Hexokinase-2 (hxk2), Schizosaccharomyces pombe

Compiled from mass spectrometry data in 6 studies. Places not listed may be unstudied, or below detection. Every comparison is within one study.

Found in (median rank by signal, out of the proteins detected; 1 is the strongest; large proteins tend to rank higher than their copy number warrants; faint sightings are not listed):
cultured cells | no. 60 of 1800 (4 studies, 34 to 79)

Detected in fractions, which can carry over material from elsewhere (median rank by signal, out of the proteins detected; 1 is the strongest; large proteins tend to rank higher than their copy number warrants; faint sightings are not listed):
cultured cells, culture medium | no. 140 of 2800 (1 study)

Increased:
phosphate-free medium for 8 h vs before starvation, in Schizosaccharomyces pombe whole-cell lysates: 1.3x
phosphate-free medium for 12 h vs before starvation, in Schizosaccharomyces pombe whole-cell lysates: 1.4x
phosphate-free medium for 24 h vs before starvation, in Schizosaccharomyces pombe whole-cell lysates: 1.3x
phosphate starvation for 12 h vs phosphate-replete medium, in culture medium of Schizosaccharomyces pombe cells grown in defined synthetic medium for 12 h: 5.8x (n=3)

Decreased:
thiamine (6 h, slp1 repression) vs 0 h, in fission yeast p41-nmt1:slp1 cells grown in EMM: 1.6x (n=4)